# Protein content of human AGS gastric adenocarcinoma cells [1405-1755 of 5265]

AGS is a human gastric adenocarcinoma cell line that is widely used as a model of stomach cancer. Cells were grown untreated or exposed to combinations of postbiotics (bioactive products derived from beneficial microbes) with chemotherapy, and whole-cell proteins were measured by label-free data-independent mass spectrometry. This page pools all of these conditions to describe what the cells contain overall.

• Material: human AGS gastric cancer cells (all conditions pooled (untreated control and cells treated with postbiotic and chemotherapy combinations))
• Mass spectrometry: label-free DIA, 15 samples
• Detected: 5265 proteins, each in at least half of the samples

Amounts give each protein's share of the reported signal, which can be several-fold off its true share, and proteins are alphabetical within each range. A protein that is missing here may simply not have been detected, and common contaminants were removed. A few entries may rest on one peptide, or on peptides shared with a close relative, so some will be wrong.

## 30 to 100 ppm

| gene | protein id | name |
| --- | --- | --- |
| ABCF2 | Q9UG63 | ATP-binding cassette sub-family F member 2 |
| ABHD14B | Q96IU4 | Putative protein-lysine deacylase ABHD14B |
| ACSL1 | P33121 | Long-chain-fatty-acid--CoA ligase 1 |
| ACTL6A | O96019 | Actin-like protein 6A |
| ACTR1A | P61163 | Alpha-centractin |
| ACTR1B | P42025 | Beta-centractin |
| AFG3L2 | Q9Y4W6 | Mitochondrial inner membrane m-AAA protease component AFG3L2 |
| AGK | Q53H12 | Acylglycerol kinase, mitochondrial |
| AKR1A1 | P14550 | Aldo-keto reductase family 1 member A1 |
| ALDH18A1 | P54886 | Delta-1-pyrroline-5-carboxylate synthase |
| ALDH3A1 | P30838 | Aldehyde dehydrogenase, dimeric NADP-preferring |
| ALG2 | Q9H553 | Alpha-1,3/1,6-mannosyltransferase ALG2 |
| ANP32E | Q9BTT0 | Acidic leucine-rich nuclear phosphoprotein 32 family member E |
| AP1M2 | Q9Y6Q5 | AP-1 complex subunit mu-2 |
| AP3D1 | O14617 | AP-3 complex subunit delta-1 |
| AP3M1 | Q9Y2T2 | AP-3 complex subunit mu-1 |
| ARFGAP1 | Q8N6T3 | ADP-ribosylation factor GTPase-activating protein 1 |
| ARHGAP1 | Q07960 | Rho GTPase-activating protein 1 |
| ARL1 | P40616 | ADP-ribosylation factor-like protein 1 |
| ARL15 | Q9NXU5 | ADP-ribosylation factor-like protein 15 |
| ARL3 | P36405 | ADP-ribosylation factor-like protein 3 |
| ARPC5L | Q9BPX5 | Actin-related protein 2/3 complex subunit 5-like protein |
| ATG3 | Q9NT62 | Ubiquitin-like-conjugating enzyme ATG3 |
| ATP5MF | P56134 | ATP synthase F(0) complex subunit f, mitochondrial |
| ATP6V1B1 | P15313 | V-type proton ATPase subunit B, kidney isoform |
| ATP6V1D | Q9Y5K8 | V-type proton ATPase subunit D |
| ATP6V1E1 | P36543 | V-type proton ATPase subunit E 1 |
| AVPI1 | Q5T686 | Arginine vasopressin-induced protein 1 |
| B2M | P61769 | Beta-2-microglobulin |
| B4GALT1 | P15291 | Beta-1,4-galactosyltransferase 1 |
| BAZ2A | Q9UIF9 | Bromodomain adjacent to zinc finger domain protein 2A |
| BCAM | P50895 | Basal cell adhesion molecule |
| BCCIP | Q9P287 | BRCA2 and CDKN1A-interacting protein |
| BPNT1 | O95861 | 3'(2'),5'-bisphosphate nucleotidase 1 |
| BROX | Q5VW32 | BRO1 domain-containing protein BROX |
| BTF3 | P20290 | Transcription factor BTF3 |
| BTF3L4 | Q96K17 | Transcription factor BTF3 homolog 4 |
| C19orf53 | Q9UNZ5 | Leydig cell tumor 10 kDa protein homolog |
| C6orf132 | Q5T0Z8 | Uncharacterized protein C6orf132 |
| CAD | P27708 | Multifunctional protein CAD |
| CAPZA2 | P47755 | F-actin-capping protein subunit alpha-2 |
| CARHSP1 | Q9Y2V2 | Calcium-regulated heat-stable protein 1 |
| CARMIL1 | Q5VZK9 | F-actin-uncapping protein LRRC16A |
| CCDC124 | Q96CT7 | Coiled-coil domain-containing protein 124 |
| CD151 | P48509 | CD151 antigen |
| CD2AP | Q9Y5K6 | CD2-associated protein |
| CD63 | P08962 | CD63 antigen |
| CDC73 | Q6P1J9 | Parafibromin |
| CDK18 | Q07002 | Cyclin-dependent kinase 18 |
| CEACAM5 | P06731 | Cell adhesion molecule CEACAM5 |
| CELF1 | Q92879 | CUGBP Elav-like family member 1 |
| CGN | Q9P2M7 | Cingulin |
| CHMP4B | Q9H444 | Charged multivesicular body protein 4b |
| CIAO1 | O76071 | Probable cytosolic iron-sulfur protein assembly protein CIAO1 |
| CISD2 | Q8N5K1 | CDGSH iron-sulfur domain-containing protein 2 |
| CKAP5 | Q14008 | Cytoskeleton-associated protein 5 |
| CLDN6 | P56747 | Claudin-6 |
| CMAS | Q8NFW8 | N-acylneuraminate cytidylyltransferase |
| CNDP2 | Q96KP4 | Cytosolic non-specific dipeptidase |
| COA3 | Q9Y2R0 | Cytochrome c oxidase assembly factor 3 homolog, mitochondrial |
| COMT | P21964 | Catechol O-methyltransferase |
| COX20 | Q5RI15 | Cytochrome c oxidase assembly protein COX20, mitochondrial |
| COX7C | P15954 | Cytochrome c oxidase subunit 7C, mitochondrial |
| CPT1A | P50416 | Carnitine O-palmitoyltransferase 1, liver isoform |
| CRKL | P46109 | Crk-like protein |
| CSNK2B | P67870 | Casein kinase II subunit beta |
| CSTF2 | P33240 | Cleavage stimulation factor subunit 2 |
| CTBP2 | P56545 | C-terminal-binding protein 2 |
| CTNNBL1 | Q8WYA6 | Beta-catenin-like protein 1 |
| CTTN | Q14247 | Src substrate cortactin |
| CUL4B | Q13620 | Cullin-4B |
| CUX1 | Q13948 | Protein CASP |
| DAP3 | P51398 | Small ribosomal subunit protein mS29 |
| DARS2 | Q6PI48 | Aspartate--tRNA ligase, mitochondrial |
| DCAF7 | P61962 | DDB1- and CUL4-associated factor 7 |
| DDX18 | Q9NVP1 | ATP-dependent RNA helicase DDX18 |
| DDX19A | Q9NUU7 | ATP-dependent RNA helicase DDX19A |
| DDX42 | Q86XP3 | ATP-dependent RNA helicase DDX42 |
| DDX47 | Q9H0S4 | Probable ATP-dependent RNA helicase DDX47 |
| DDX54 | Q8TDD1 | ATP-dependent RNA helicase DDX54 |
| DDX6 | P26196 | Probable ATP-dependent RNA helicase DDX6 |
| DIAPH1 | O60610 | Protein diaphanous homolog 1 |
| DNAH1 | Q9P2D7 | Dynein axonemal heavy chain 1 |
| DPM1 | O60762 | Dolichol-phosphate mannosyltransferase subunit 1 |
| DPY30 | Q9C005 | Protein dpy-30 homolog |
| DUT | P33316 | Deoxyuridine 5'-triphosphate nucleotidohydrolase, mitochondrial |
| DYNC1I2 | Q13409 | Cytoplasmic dynein 1 intermediate chain 2 |
| EFHD2 | Q96C19 | EF-hand domain-containing protein D2 |
| EIF4EBP1 | Q13541 | Eukaryotic translation initiation factor 4E-binding protein 1 |
| EMC7 | Q9NPA0 | Endoplasmic reticulum membrane protein complex subunit 7 |
| EML4 | Q9HC35 | Echinoderm microtubule-associated protein-like 4 |
| ENOPH1 | Q9UHY7 | Enolase-phosphatase E1 |
| EPB41L2 | O43491 | Band 4.1-like protein 2 |
| EPHA2 | P29317 | Ephrin type-A receptor 2 |
| EPHB4 | P54760 | Ephrin type-B receptor 4 |
| ERG28 | Q9UKR5 | Ergosterol biosynthetic protein 28 homolog |
| ERGIC1 | Q969X5 | Endoplasmic reticulum-Golgi intermediate compartment protein 1 |
| EXOC1 | Q9NV70 | Exocyst complex component 1 |
| F11R | Q9Y624 | Junctional adhesion molecule A |
| FAF2 | Q96CS3 | FAS-associated factor 2 |
| FASTKD2 | Q9NYY8 | FAST kinase domain-containing protein 2, mitochondrial |
| FIS1 | Q9Y3D6 | Mitochondrial fission 1 protein |
| FLII | Q13045 | Protein flightless-1 homolog |
| FTH1 | P02794 | Ferritin heavy chain |
| FXR1 | P51114 | RNA-binding protein FXR1 |
| GALNT7 | Q86SF2 | N-acetylgalactosaminyltransferase 7 |
| GCA | P28676 | Grancalcin |
| GCSH | P23434 | Glycine cleavage system H protein, mitochondrial |
| GLRX5 | Q86SX6 | Glutaredoxin-related protein 5, mitochondrial |
| GLUL | P15104 | Glutamine synthetase |
| GNA11 | P29992 | Guanine nucleotide-binding protein subunit alpha-11 |
| GNS | P15586 | N-acetylglucosamine-6-sulfatase |
| GOPC | Q9HD26 | Golgi-associated PDZ and coiled-coil motif-containing protein |
| GPAT2 | Q6NUI2 | Glycerol-3-phosphate acyltransferase 2, mitochondrial |
| GPD2 | P43304 | Glycerol-3-phosphate dehydrogenase, mitochondrial |
| GPX4 | P36969 | Phospholipid hydroperoxide glutathione peroxidase GPX4 |
| GRWD1 | Q9BQ67 | Glutamate-rich WD repeat-containing protein 1 |
| GSPT2 | Q8IYD1 | Eukaryotic peptide chain release factor GTP-binding subunit ERF3B |
| GTF2B | Q00403 | Transcription initiation factor IIB |
| GTPBP4 | Q9BZE4 | GTP-binding protein 4 |
| GUK1 | Q16774 | Guanylate kinase |
| GYG1 | P46976 | Glycogenin-1 |
| HACD3 | Q9P035 | Very-long-chain (3R)-3-hydroxyacyl-CoA dehydratase 3 |
| HCFC1 | P51610 | Host cell factor 1 |
| HDGFL2 | Q7Z4V5 | Hepatoma-derived growth factor-related protein 2 |
| HDHD3 | Q9BSH5 | Haloacid dehalogenase-like hydrolase domain-containing protein 3 |
| HEBP2 | Q9Y5Z4 | Heme-binding protein 2 |
| HIBADH | P31937 | 3-hydroxyisobutyrate dehydrogenase, mitochondrial |
| HMGB3 | O15347 | High mobility group protein B3 |
| HMGN2 | P05204 | Non-histone chromosomal protein HMG-17 |
| HNRNPA0 | Q13151 | Heterogeneous nuclear ribonucleoprotein A0 |
| HP1BP3 | Q5SSJ5 | Heterochromatin protein 1-binding protein 3 |
| HSDL2 | Q6YN16 | Hydroxysteroid dehydrogenase-like protein 2 |
| HSPA4L | O95757 | Heat shock 70 kDa protein 4L |
| IER3IP1 | Q9Y5U9 | Immediate early response 3-interacting protein 1 |
| IK | Q13123 | Protein Red |
| ILK | Q13418 | Scaffold protein ILK |
| ISOC1 | Q96CN7 | Isochorismatase domain-containing protein 1 |
| IST1 | P53990 | IST1 homolog |
| ITGB4 | P16144 | Integrin beta-4 |
| KIF11 | P52732 | Kinesin-like protein KIF11 |
| KPNA6 | O60684 | Importin subunit alpha-7 |
| KRR1 | Q13601 | KRR1 small subunit processome component homolog |
| KTN1 | Q86UP2 | Kinectin |
| LAMTOR1 | Q6IAA8 | Ragulator complex protein LAMTOR1 |
| LGMN | Q99538 | Legumain |
| LIMS1 | P48059 | LIM and senescent cell antigen-like-containing domain protein 1 |
| LMO7 | Q8WWI1 | LIM domain only protein 7 |
| LSM2 | Q9Y333 | U6 snRNA-associated Sm-like protein LSm2 |
| MAN2A1 | Q16706 | Alpha-mannosidase 2 |
| MAP1S | Q66K74 | Microtubule-associated protein 1S |
| MAP2K1 | Q02750 | Dual specificity mitogen-activated protein kinase kinase 1 |
| MAP2K2 | P36507 | Dual specificity mitogen-activated protein kinase kinase 2 |
| MAP2K3 | P46734 | Dual specificity mitogen-activated protein kinase kinase 3 |
| MAP3K2 | Q9Y2U5 | Mitogen-activated protein kinase kinase kinase 2 |
| MAP4K4 | O95819 | Mitogen-activated protein kinase kinase kinase kinase 4 |
| MAPK13 | O15264 | Mitogen-activated protein kinase 13 |
| MARCKS | P29966 | Myristoylated alanine-rich C-kinase substrate |
| MAT2B | Q9NZL9 | Methionine adenosyltransferase 2 subunit beta |
| MCM2 | P49736 | DNA replication licensing factor MCM2 |
| MCM4 | P33991 | DNA replication licensing factor MCM4 |
| MCM5 | P33992 | DNA replication licensing factor MCM5 |
| MCM7 | P33993 | DNA replication licensing factor MCM7 |
| MEAK7 | Q6P9B6 | MTOR-associated protein MEAK7 |
| MED17 | Q9NVC6 | Mediator of RNA polymerase II transcription subunit 17 |
| MGME1 | Q9BQP7 | Mitochondrial genome maintenance exonuclease 1 |
| MICALL1 | Q8N3F8 | MICAL-like protein 1 |
| MICOS13 | Q5XKP0 | MICOS complex subunit MIC13 |
| MOB4 | Q9Y3A3 | MOB-like protein phocein |
| MRE11 | P49959 | Double-strand break repair protein MRE11 |
| MRPL12 | P52815 | Large ribosomal subunit protein bL12m |
| MRPL19 | P49406 | Large ribosomal subunit protein bL19m |
| MRPL22 | Q9NWU5 | Large ribosomal subunit protein uL22m |
| MRPL23 | Q16540 | Large ribosomal subunit protein uL23m |
| MRPL24 | Q96A35 | Large ribosomal subunit protein uL24m |
| MRPL37 | Q9BZE1 | Large ribosomal subunit protein mL37 |
| MRPL39 | Q9NYK5 | Large ribosomal subunit protein mL39 |
| MRPL43 | Q8N983 | Large ribosomal subunit protein mL43 |
| MRPL46 | Q9H2W6 | Large ribosomal subunit protein mL46 |
| MRPL55 | Q7Z7F7 | Large ribosomal subunit protein mL55 |
| MRPS27 | Q92552 | Small ribosomal subunit protein mS27 |
| MRPS28 | Q9Y2Q9 | Small ribosomal subunit protein bS1m |
| MTCH1 | Q9NZJ7 | Mitochondrial carrier homolog 1 |
| MTDH | Q86UE4 | Protein LYRIC |
| MYBBP1A | Q9BQG0 | Myb-binding protein 1A |
| MYO6 | Q9UM54 | Unconventional myosin-VI |
| NAPG | Q99747 | Gamma-soluble NSF attachment protein |
| NAT10 | Q9H0A0 | RNA cytidine acetyltransferase |
| NCSTN | Q92542 | Nicastrin |
| NDUFA2 | O43678 | NADH dehydrogenase [ubiquinone] 1 alpha subcomplex subunit 2 |
| NDUFA8 | P51970 | NADH dehydrogenase [ubiquinone] 1 alpha subcomplex subunit 8 |
| NDUFAB1 | O14561 | Acyl carrier protein, mitochondrial |
| NDUFB10 | O96000 | NADH dehydrogenase [ubiquinone] 1 beta subcomplex subunit 10 |
| NDUFB4 | O95168 | NADH dehydrogenase [ubiquinone] 1 beta subcomplex subunit 4 |
| NDUFB5 | O43674 | NADH dehydrogenase [ubiquinone] 1 beta subcomplex subunit 5, mitochondrial |
| NMT1 | P30419 | Glycylpeptide N-tetradecanoyltransferase 1 |
| NOL9 | Q5SY16 | Polynucleotide 5'-hydroxyl-kinase NOL9 |
| NOP9 | Q86U38 | Nucleolar protein 9 |
| NOSIP | Q9Y314 | Nitric oxide synthase-interacting protein |
| NRDC | O43847 | Nardilysin |
| NT5DC1 | Q5TFE4 | 5'-nucleotidase domain-containing protein 1 |
| NUDCD1 | Q96RS6 | NudC domain-containing protein 1 |
| NUDT4 | Q9NZJ9 | Diphosphoinositol polyphosphate phosphohydrolase 2 |
| NUP107 | P57740 | Nuclear pore complex protein Nup107 |
| NUP155 | O75694 | Nuclear pore complex protein Nup155 |
| NUP205 | Q92621 | Nuclear pore complex protein Nup205 |
| NUP88 | Q99567 | Nuclear pore complex protein Nup88 |
| NXN | Q6DKJ4 | Nucleoredoxin |
| OFD1 | O75665 | Centriole and centriolar satellite protein OFD1 |
| OGFR | Q9NZT2 | Opioid growth factor receptor |
| OPA1 | O60313 | Dynamin-like GTPase OPA1, mitochondrial |
| ORMDL2 | Q53FV1 | ORM1-like protein 2 |
| OS9 | Q13438 | Protein OS-9 |
| PACSIN2 | Q9UNF0 | Protein kinase C and casein kinase substrate in neurons protein 2 |
| PAK1IP1 | Q9NWT1 | p21-activated protein kinase-interacting protein 1 |
| PCYT1A | P49585 | Choline-phosphate cytidylyltransferase A |
| PDE12 | Q6L8Q7 | 2',5'-phosphodiesterase 12 |
| PDIA5 | Q14554 | Protein disulfide-isomerase A5 |
| PES1 | O00541 | Pescadillo homolog |
| PFDN1 | O60925 | Prefoldin subunit 1 |
| PFDN6 | O15212 | Prefoldin subunit 6 |
| PGP | A6NDG6 | Glycerol-3-phosphate phosphatase |
| PHF20 | Q9BVI0 | PHD finger protein 20 |
| PITPNA | Q00169 | Phosphatidylinositol transfer protein alpha isoform |
| PITPNB | P48739 | Phosphatidylinositol transfer protein beta isoform |
| PITRM1 | Q5JRX3 | Presequence protease, mitochondrial |
| PLAA | Q9Y263 | Phospholipase A-2-activating protein |
| PLBD2 | Q8NHP8 | Putative phospholipase B-like 2 |
| PLD3 | Q8IV08 | 5'-3' exonuclease PLD3 |
| PLXNA2 | O75051 | Plexin-A2 |
| PMPCA | Q10713 | Mitochondrial-processing peptidase subunit alpha |
| PMVK | Q15126 | Phosphomevalonate kinase |
| POFUT1 | Q9H488 | GDP-fucose protein O-fucosyltransferase 1 |
| POLR1D | P0DPB6 | DNA-directed RNA polymerases I and III subunit RPAC2 |
| POLR2H | P52434 | DNA-directed RNA polymerases I, II, and III subunit RPABC3 |
| PPIF | P30405 | Peptidyl-prolyl cis-trans isomerase F, mitochondrial |
| PPIL1 | Q9Y3C6 | Peptidyl-prolyl cis-trans isomerase-like 1 |
| PPME1 | Q9Y570 | Protein phosphatase methylesterase 1 |
| PPP1CC | P36873 | Serine/threonine-protein phosphatase PP1-gamma catalytic subunit |
| PPP1R12A | O14974 | Protein phosphatase 1 regulatory subunit 12A |
| PPP1R13L | Q8WUF5 | RelA-associated inhibitor |
| PPP1R2 | P41236 | Protein phosphatase inhibitor 2 |
| PPP1R7 | Q15435 | Protein phosphatase 1 regulatory subunit 7 |
| PPP3CA | Q08209 | Protein phosphatase 3 catalytic subunit alpha |
| PPP5C | P53041 | Serine/threonine-protein phosphatase 5 |
| PPP6C | O00743 | Serine/threonine-protein phosphatase 6 catalytic subunit |
| PRKAG1 | P54619 | 5'-AMP-activated protein kinase subunit gamma-1 |
| PRKAR2A | P13861 | cAMP-dependent protein kinase type II-alpha regulatory subunit |
| PRPF31 | Q8WWY3 | U4/U6 small nuclear ribonucleoprotein Prp31 |
| PSMB4 | P28070 | Proteasome subunit beta type-4 |
| PSMG2 | Q969U7 | Proteasome assembly chaperone 2 |
| PSPH | P78330 | Phosphoserine phosphatase |
| PTGR1 | Q14914 | Prostaglandin reductase 1 |
| RAB4A | P20338 | Ras-related protein Rab-4A |
| RAB8A | P61006 | Ras-related protein Rab-8A |
| RAB8B | Q92930 | Ras-related protein Rab-8B |
| RABIF | P47224 | Guanine nucleotide exchange factor MSS4 |
| RANBP2 | P49792 | E3 SUMO-protein ligase RanBP2 |
| RBBP4 | Q09028 | Histone-binding protein RBBP4 |
| RBBP5 | Q15291 | Retinoblastoma-binding protein 5 |
| RCN2 | Q14257 | Reticulocalbin-2 |
| RHEB | Q15382 | GTP-binding protein Rheb |
| RHOG | P84095 | Rho-related GTP-binding protein RhoG |
| RIC8A | Q9NPQ8 | Chaperone Ric-8A |
| ROMO1 | P60602 | Reactive oxygen species modulator 1 |
| RP2 | O75695 | Protein XRP2 |
| RPA3 | P35244 | Replication protein A 14 kDa subunit |
| RPE | Q96AT9 | Ribulose-phosphate 3-epimerase |
| RRP15 | Q9Y3B9 | RRP15-like protein |
| RRS1 | Q15050 | Ribosome biogenesis regulatory protein homolog |
| S100A2 | P29034 | Protein S100-A2 |
| SAMHD1 | Q9Y3Z3 | Deoxynucleoside triphosphate triphosphohydrolase SAMHD1 |
| SART1 | O43290 | U4/U6.U5 tri-snRNP-associated protein 1 |
| SCFD1 | Q8WVM8 | Sec1 family domain-containing protein 1 |
| SEC16A | O15027 | Protein transport protein Sec16A |
| SEC23A | Q15436 | Protein transport protein Sec23A |
| SEC23IP | Q9Y6Y8 | SEC23-interacting protein |
| SEC61B | P60468 | Protein transport protein Sec61 subunit beta |
| SEPHS1 | P49903 | Selenide, water dikinase 1 |
| SF1 | Q15637 | Splicing factor 1 |
| SF3B6 | Q9Y3B4 | Splicing factor 3B subunit 6 |
| SHTN1 | A0MZ66 | Shootin-1 |
| SKIC8 | Q9GZS3 | Superkiller complex protein 8 |
| SLC12A4 | Q9UP95 | Solute carrier family 12 member 4 |
| SLC1A5 | Q15758 | Neutral amino acid transporter B(0) |
| SLC27A2 | O14975 | Long-chain fatty acid transport protein 2 |
| SLC35B2 | Q8TB61 | Adenosine 3'-phospho 5'-phosphosulfate transporter 1 |
| SMNDC1 | O75940 | Survival of motor neuron-related-splicing factor 30 |
| SMS | P52788 | Spermine synthase |
| SMU1 | Q2TAY7 | WD40 repeat-containing protein SMU1 |
| SNAP23 | O00161 | Synaptosomal-associated protein 23 |
| SNRPB2 | P08579 | U2 small nuclear ribonucleoprotein B'' |
| SNRPC | P09234 | U1 small nuclear ribonucleoprotein C |
| SNRPD2 | P62316 | Small nuclear ribonucleoprotein Sm D2 |
| SNRPE | P62304 | Small nuclear ribonucleoprotein E |
| SNW1 | Q13573 | SNW domain-containing protein 1 |
| SNX1 | Q13596 | Sorting nexin-1 |
| SNX12 | Q9UMY4 | Sorting nexin-12 |
| SNX6 | Q9UNH7 | Sorting nexin-6 |
| SPINT2 | O43291 | Kunitz-type protease inhibitor 2 |
| SPTLC1 | O15269 | Serine palmitoyltransferase 1 |
| SPTLC2 | O15270 | Serine palmitoyltransferase 2 |
| SRP54 | P61011 | Signal recognition particle subunit SRP54 |
| SRSF11 | Q05519 | Serine/arginine-rich splicing factor 11 |
| SRXN1 | Q9BYN0 | Sulfiredoxin-1 |
| SSR3 | Q9UNL2 | Translocon-associated protein subunit gamma |
| STK24 | Q9Y6E0 | Serine/threonine-protein kinase 24 |
| SUMO2 | P61956 | Small ubiquitin-related modifier 2 |
| SUPT5H | O00267 | Transcription elongation factor SPT5 |
| TAF15 | Q92804 | TATA-binding protein-associated factor 2N |
| TAP1 | Q03518 | Antigen peptide transporter 1 |
| TBL2 | Q9Y4P3 | Transducin beta-like protein 2 |
| TCEAL9 | Q9UHQ7 | Transcription elongation factor A protein-like 9 |
| TESC | Q96BS2 | Calcineurin B homologous protein 3 |
| TEX30 | Q5JUR7 | Testis-expressed protein 30 |
| TFRC | P02786 | Transferrin receptor protein 1 |
| THUMPD1 | Q9NXG2 | THUMP domain-containing protein 1 |
| TIMM44 | O43615 | Mitochondrial import inner membrane translocase subunit TIM44 |
| TIPRL | O75663 | TIP41-like protein |
| TJP2 | Q9UDY2 | Tight junction protein 2 |
| TK1 | P04183 | Thymidine kinase, cytosolic |
| TMEM109 | Q9BVC6 | Voltage-gated monoatomic cation channel TMEM109 |
| TMEM205 | Q6UW68 | Transmembrane protein 205 |
| TOGARAM2 | Q6ZUX3 | TOG array regulator of axonemal microtubules protein 2 |
| TOMM34 | Q15785 | Mitochondrial import receptor subunit TOM34 |
| TOR1AIP2 | Q8NFQ8 | Torsin-1A-interacting protein 2 |
| TPP1 | O14773 | Tripeptidyl-peptidase 1 |
| TRIM16 | O95361 | Tripartite motif-containing protein 16 |
| TRMT112 | Q9UI30 | Multifunctional methyltransferase subunit TRM112-like protein |
| TTN | Q8WZ42 | Titin |
| TUBG1 | P23258 | Tubulin gamma-1 chain |
| UBA3 | Q8TBC4 | NEDD8-activating enzyme E1 catalytic subunit |
| UBE2D2 | P62837 | Ubiquitin-conjugating enzyme E2 D2 |
| UBE2K | P61086 | Ubiquitin-conjugating enzyme E2 K |
| UBE2L3 | P68036 | Ubiquitin-conjugating enzyme E2 L3 |
| UBE2S | Q16763 | Ubiquitin-conjugating enzyme E2 S |
| UBR4 | Q5T4S7 | E3 ubiquitin-protein ligase UBR4 |
| UCHL5 | Q9Y5K5 | Ubiquitin carboxyl-terminal hydrolase isozyme L5 |
| UNC45A | Q9H3U1 | Protein unc-45 homolog A |
| UQCRB | P14927 | Cytochrome b-c1 complex subunit 7 |
| USP10 | Q14694 | Ubiquitin carboxyl-terminal hydrolase 10 |
| USP39 | Q53GS9 | Ubiquitin carboxyl-terminal hydrolase 39 |
| UTP4 | Q969X6 | U3 small nucleolar RNA-associated protein 4 homolog |
| WDR18 | Q9BV38 | WD repeat-containing protein 18 |
| WDR36 | Q8NI36 | WD repeat-containing protein 36 |
| WDR75 | Q8IWA0 | WD repeat-containing protein 75 |
| XPO5 | Q9HAV4 | Exportin-5 |
| YTHDF1 | Q9BYJ9 | YTH domain-containing family protein 1 |
| ZC3H15 | Q8WU90 | Zinc finger CCCH domain-containing protein 15 |
| ZMYM4 | Q5VZL5 | Zinc finger MYM-type protein 4 |
| ZNF207 | O43670 | BUB3-interacting and GLEBS motif-containing protein ZNF207 |